OJ1562_B11.134 (Os07g0575900 protein), Oryza sativa [A0A0P0X829]

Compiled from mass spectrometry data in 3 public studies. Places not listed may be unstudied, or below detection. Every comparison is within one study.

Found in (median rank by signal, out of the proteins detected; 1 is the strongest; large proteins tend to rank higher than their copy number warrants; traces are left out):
- leaf  rank 810 of 7700 (2 studies, 690 to 920)
- seed  rank 770 of 6000 (1 study)
- seedling  rank 1800 of 4200 (1 study)

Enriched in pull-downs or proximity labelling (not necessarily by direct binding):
- pull-down from GPX1-overexpressing line vs wild type, in pull-downs from native extracts of 2-week-old rice seedlings: 4.9× (n=3)